## Mus musculus Predicted gene 10033 (Gm10033) [A0A6I8MX06]

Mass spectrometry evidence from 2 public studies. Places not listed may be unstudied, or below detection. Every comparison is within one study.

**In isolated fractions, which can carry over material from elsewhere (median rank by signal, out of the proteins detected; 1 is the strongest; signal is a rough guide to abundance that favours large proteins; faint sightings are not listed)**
* embryonic stem cells, chromatin	no. 2100 of 7900 (1 study)

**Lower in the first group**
* 4 weeks vs 1 week of age, in brain of C57BL/6J mice: 2.6-fold (n=9)
* 4 weeks vs 1 week of age, in kidney of C57BL/6J mice: 2.5-fold (n=10)